**VPS60-2 – Vacuolar protein sorting-associated protein 60.2, Arabidopsis thaliana**

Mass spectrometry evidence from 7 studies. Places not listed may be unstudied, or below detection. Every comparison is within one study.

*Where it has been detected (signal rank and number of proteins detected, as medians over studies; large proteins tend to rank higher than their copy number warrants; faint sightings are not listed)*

• seedling	#3500 of 6300 (3 studies, 900 to 4100)
• seed	#4700 of 7800 (1 study)
• root	#4800 of 7100 (2 studies, 4400 to 5200)

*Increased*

• nitrogen starvation vs control with nitrogen, in atg5 knockout [Arabidopsis thaliana plants]: quantified only in atg5 N starvation (n=4)
• nitrogen starvation vs control with nitrogen, in atg7 knockout [Arabidopsis thaliana plants]: 32× (n=4)
• nitrogen starvation vs control with nitrogen, in atg8 nine-gene mutant [Arabidopsis thaliana plants]: 41× (n=4)